**Homo sapiens SEMA3C (Semaphorin-3C) [Q99985] (entries 1 to 165 of 331)**

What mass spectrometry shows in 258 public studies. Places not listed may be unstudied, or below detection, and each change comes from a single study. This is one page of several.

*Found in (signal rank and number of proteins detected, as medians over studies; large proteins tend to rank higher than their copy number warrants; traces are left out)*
NP/inner annulus fibrosus — #150 of 990 (1 study)
lens capsule — #130 of 680 (2 studies, 96 to 160)
nucleus pulposus — #160 of 830 (1 study)
inner annulus fibrosus — #230 of 970 (1 study)
seminal plasma — #270 of 780 (1 study)
semen — #360 of 1300 (2 studies, 360 to 370)
outer annulus fibrosus — #450 of 1500 (1 study)
meninges — #780 of 3100 (1 study)
aortic valve — #1000 of 3800 (1 study)
sperm — #1100 of 4500 (4 studies, 670 to 2200)
anterior lens capsule — #1300 of 5500 (1 study)
midbrain organoids — #1400 of 6300 (1 study)
occipital artery — #1300 of 4200 (1 study)
retinal pigment epithelium — #1700 of 7100 (1 study)
cardiac fibroblasts — #1100 of 2400 (1 study)
ARPE-19 cells — #2000 of 8300 (1 study)
MCF7 and T47D cells — #1900 of 7400 (1 study)
cerebrospinal fluid — #820 of 1300 (4 studies, 550 to 1000)
carotid atherosclerotic plaque — #1600 of 4400 (1 study)
BT-549 cells — #2000 of 7200 (2 studies, 1800 to 2200)
intervertebral disc — #900 of 1400 (1 study)
fibroblasts (Homo sapiens with Murine respirovirus) — #2100 of 7300 (1 study)
induced neurons — #2200 of 8100 (2 studies, 980 to 3500)
CHP-212 cells — #1100 of 1900 (1 study)
heart — #1700 of 4300 (2 studies, 1000 to 2400)
cardiac organoids — #1900 of 5200 (2 studies, 1100 to 2600)
pericytes — #2100 of 6500 (1 study)
DKFZ-BT66 cells — #2000 of 5700 (1 study)
OKF6/TERT1 cells — #1700 of 4100 (1 study)
LNCaP AI cells — #2200 of 6700 (1 study)
mesenchymal stem cells — #2200 of 6300 (1 study)
kidney tubular epithelial cells — #2600 of 9200 (1 study)
fibroblasts — #2400 of 6800 (3 studies, 2300 to 2600)
pericytes (Homo sapiens with Severe acute respiratory syndrome coronavirus 2) — #2400 of 6500 (1 study)
Ewing sarcoma cells — #2500 of 7300 (1 study)
pericytes (Homo sapiens with Human immunodeficiency virus 1 with Severe acute respiratory syndrome coronavirus 2) — #2400 of 6500 (1 study)
astrocytes (Homo sapiens with Human immunodeficiency virus 1 with Severe acute respiratory syndrome coronavirus 2) — #2200 of 5600 (1 study)
astrocytes (Homo sapiens with Severe acute respiratory syndrome coronavirus 2) — #2200 of 5600 (1 study)
SK-N-SH cells (Homo sapiens with Severe acute respiratory syndrome coronavirus 2) — #2100 of 4600 (1 study)
IGROV1 cells — #2200 of 5200 (1 study)
HFFF-TERT fibroblasts — #2600 of 6900 (2 studies, 1500 to 3600)
T47D cells — #2300 of 5600 (3 studies, 1400 to 3500)
cortical organoids — #2400 of 6100 (1 study)
iPSC-derived neurons — #2700 of 7500 (2 studies, 2100 to 3400)
skeletal muscle — #2200 of 4700 (3 studies, 2200 to 2600)
astrocytes — #2400 of 5600 (1 study)
cultured adipocytes — #2500 of 6000 (1 study)
HFFF-TERT fibroblasts (Homo sapiens with Vaccinia virus) — #2700 of 6900 (2 studies, 1500 to 3900)
cerebral organoids — #2800 of 7500 (3 studies, 1300 to 5100)
iPSC-derived astrocytes — #2700 of 6900 (2 studies, 1800 to 3700)
DKFZ-BT40 cells — #2500 of 5600 (1 study)
ACHN cells — #1900 of 3400 (1 study)
OE33 cells — #2500 of 5500 (1 study)
choroid plexus organoids — #2700 of 6300 (1 study)
N/TERT-1 keratinocytes — #2800 of 6900 (1 study)
SUM159PT cells — #2500 of 5400 (2 studies, 2200 to 2800)
mesangial cells — #2800 of 6800 (1 study)
iPSC-derived retinal pigment epithelium — #3000 of 7600 (1 study)
DU145 cells — #2800 of 6200 (2 studies, 2000 to 3600)
muscle-tendon tissue — #2000 of 3000 (1 study)
temporal artery — #2400 of 4200 (1 study)
MCF-7 cells — #3000 of 6400 (16 studies, middle half 2100 to 3500)
MDA-MB-231 cells — #3100 of 6700 (6 studies, 2000 to 4700)
MIA PaCa-2 cells — #3200 of 6800 (3 studies, 910 to 3200)
dermal fibroblasts — #3000 of 6200 (4 studies, 2200 to 3700)
osteoblasts — #3200 of 7100 (1 study)
bone marrow mesenchymal stromal cells — #2700 of 4800 (2 studies, 1600 to 3800)
skin fibroblasts — #2600 of 4400 (3 studies, 1700 to 3200)
giant cell tumor of bone cells — #3300 of 7000 (1 study)
MD55A3 cells — #3500 of 7700 (1 study)
HK-2 cells (Homo sapiens with Severe acute respiratory syndrome coronavirus 2) — #2600 of 4300 (1 study)
iPSC-derived cortical neurons — #2700 of 4600 (1 study)
valve interstitial cells — #3500 of 7600 (1 study)
H4 cells — #2900 of 5100 (1 study)
SNU-423 cells — #3300 of 6600 (1 study)
breast tumor — #2800 of 4600 (1 study)
iPSC-derived astrocytes (Homo sapiens with JC polyomavirus) — #3600 of 7600 (1 study)
hepatic stellate cells — #3300 of 6400 (1 study)
1321N1 cells — #4300 of 11000 (1 study)
Hs 578T cells — #3100 of 5800 (1 study)
A549 cells (Homo sapiens with Influenza A virus) — #2800 of 4600 (1 study)
iPSC-derived cardioids — #2900 of 4600 (1 study)
MFM223 and MDA-MB-231 cells — #3700 of 6900 (1 study)
TIG-3 cells — #3600 of 6700 (1 study)
interventricular septum — #3300 of 5400 (1 study)
HFFF-TERT fibroblasts (Homo sapiens with human cytomegalovirus) — #3400 of 5800 (1 study)
GAMG cells — #3700 of 7000 (2 studies, 3200 to 4200)
myocardium — #3500 of 6000 (1 study)
keratinocytes — #3200 of 4900 (1 study)
organotypic epidermis — #3700 of 6700 (1 study)
A549 cells (Homo sapiens with Severe acute respiratory syndrome coronavirus 2) — #3100 of 4500 (1 study)
1BR3-hTERT cells — #4000 of 7400 (1 study)
AsPC-1 cells — #3800 of 6700 (1 study)
A375 cells — #3700 of 6200 (3 studies, 2900 to 5500)
OVCAR-8 cells — #3800 of 6600 (1 study)
hTERT RPE-1 cells — #4100 of 7800 (2 studies, 3800 to 4400)
A549 cells — #3800 of 6500 (9 studies, middle half 3100 to 4600)
skin — #3500 of 5400 (1 study)
LM2 cells — #4100 of 7400 (1 study)
synovial fibroblasts — #3700 of 6000 (1 study)
KURAMOCHI cells — #3400 of 5100 (1 study)
NCI-H1568 cells — #4000 of 7200 (1 study)
fibroblasts (Homo sapiens with Human betaherpesvirus 5) — #4000 of 6900 (1 study)
LNCaP cells — #4100 of 7400 (2 studies, 3100 to 5200)
LS180 cells — #5100 of 11000 (1 study)
HPNE cells — #3400 of 4900 (1 study)
aortic smooth muscle cells — #3600 of 5300 (1 study)
OV81.2 cells — #4200 of 7200 (1 study)
SK-BR-3 cells — #3700 of 5600 (1 study)
MDA-MB-231-LM2 cells — #3800 of 5600 (1 study)
SU.86.86 cells — #4500 of 7900 (1 study)
U251 cells — #4100 of 6600 (2 studies, 3400 to 4900)
synovial membrane — #4300 of 7000 (1 study)
bronchial epithelial cells — #3800 of 5500 (1 study)
A549 cells (Homo sapiens with Simian adenovirus Y25 with Severe acute respiratory syndrome coronavirus 2) — #4100 of 6400 (1 study)
OV231 cells — #4400 of 7200 (1 study)
OECM-1 cells — #4200 of 6700 (1 study)
bone marrow mesenchymal stem cells — #4400 of 7100 (1 study)
A549-hACE2 cells (Homo sapiens with Severe acute respiratory syndrome coronavirus 2) — #4300 of 6700 (1 study)
osteosarcoma cells — #4500 of 7100 (1 study)
foreskin fibroblasts — #5100 of 9000 (1 study)
BT-474 cells — #4700 of 7700 (2 studies, 3500 to 6000)
LX-2 cells — #4600 of 7300 (2 studies, 4500 to 4700)
prostate cancer organoids — #4500 of 7100 (1 study)
PC-3 cells — #5100 of 9000 (1 study)
OVCAR-3 cells — #4600 of 7300 (1 study)
K029A cells — #4300 of 6300 (1 study)
Calu-3 cells (Homo sapiens with Severe acute respiratory syndrome coronavirus 2) — #4700 of 7400 (1 study)
U2OS cells — #5000 of 8300 (2 studies, 3400 to 6600)
PANC-1 cells — #5000 of 8400 (3 studies, 2600 to 5200)
COR-L24 cells — #5100 of 8500 (1 study)
head and neck squamous cell carcinoma tumor — #5300 of 9200 (1 study)
NCI-H929 cells — #5100 of 8500 (1 study)
A549-hACE2 cells — #4600 of 6700 (1 study)
IMR-90 cells — #4800 of 7500 (1 study)
metastatic pancreatic ductal adenocarcinoma tumor — #4800 of 7000 (1 study)
SW1990 cells — #4900 of 7000 (1 study)
iPSC-derived dopaminergic neurons — #5700 of 8800 (1 study)
SH-SY5Y cells — #5900 of 9400 (2 studies, 5300 to 6400)
lentoid bodies — #5800 of 8700 (1 study)
HCT116 cells — #6600 of 9900 (2 studies, 5600 to 7500)
HEK293 cells — #6800 of 9800 (2 studies, 6000 to 7600)

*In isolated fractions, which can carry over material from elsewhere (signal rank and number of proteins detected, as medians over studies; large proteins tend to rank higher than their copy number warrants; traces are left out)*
PANC-1 cells, extracellular vesicles — #61 of 2500 (1 study)
MCF-7 cells, extracellular vesicles — #60 of 2000 (4 studies, 33 to 140)
UM-UC-3 cells, extracellular matrix — #38 of 650 (1 study)
H522 cells, culture medium — #80 of 1300 (1 study)
MIA PaCa-2 cells, culture medium — #120 of 2500 (3 studies, 85 to 500)
J82 cells, extracellular matrix — #54 of 430 (1 study)
PANC-1 cells, culture medium — #120 of 1600 (3 studies, 48 to 420)
pancreatic stellate cells, culture medium — #100 of 1100 (1 study)
keratinocytes, culture medium — #110 of 1200 (1 study)
mesenchymal stromal cells, extracellular vesicles — #160 of 2200 (1 study)
SUIT-2 cells, culture medium — #160 of 1900 (1 study)
SW1573 cells, culture medium — #130 of 970 (1 study)
hTERT-RPE1 cells, culture medium — #98 of 540 (1 study)
T24 cells, extracellular matrix — #130 of 880 (1 study)
colorectal cancer organoids, culture medium — #280 of 3700 (1 study)
MDA-MB-231 cells, culture medium — #240 of 2700 (1 study)
HEK293 cells, culture medium — #170 of 1300 (1 study)
COLO 205 cells, culture medium — #240 of 2200 (1 study)
lung cancer cell lines, culture medium — #340 of 4100 (1 study)
seminal plasma, extracellular vesicles — #270 of 2200 (1 study)
RPE-1 cells, cell-derived extracellular matrix — #250 of 1200 (1 study)
myotubes, culture medium — #400 of 2500 (1 study)
HT-29 cells, culture medium — #390 of 2200 (1 study)